## Zymomonas mobilis ZMO1961, DUF2336 domain-containing protein

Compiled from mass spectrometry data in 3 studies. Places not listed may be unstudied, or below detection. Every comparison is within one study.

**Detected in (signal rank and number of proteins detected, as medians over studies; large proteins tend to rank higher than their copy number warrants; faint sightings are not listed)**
cultured cells — no. 800 of 1500 (1 study)

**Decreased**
Zymomonas mobilis ZM4 cells grown in rich medium with glucose | aerobic vs anaerobic growth, rich medium, growth phase | 1.9× (n=3)
Zymomonas mobilis ZM4 cultures grown anaerobically | 50% hydrolysate vs minimal medium | 1.9× (n=3)
Zymomonas mobilis ZM4 cultures grown anaerobically | 100% hydrolysate vs minimal medium | 2.4× (n=3)